== Chlamydomonas reinhardtii Uncharacterized protein (CHLRE_36g759747v5) ==

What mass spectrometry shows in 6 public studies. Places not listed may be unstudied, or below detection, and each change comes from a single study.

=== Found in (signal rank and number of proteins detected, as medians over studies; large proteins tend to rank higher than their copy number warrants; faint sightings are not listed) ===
cultured cells	rank 1100 of 2700 (6 studies, 530 to 3800)

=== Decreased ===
very low CO2 (24 h) vs high CO2, in wild type — Chlamydomonas reinhardtii CC-4349 cells grown photoautotrophically — 1.9-fold (n=6)
very low CO2 (24 h) vs high CO2, in CP12 deletion mutant — Chlamydomonas reinhardtii CC-4349 cells grown photoautotrophically — 1.5-fold (n=6)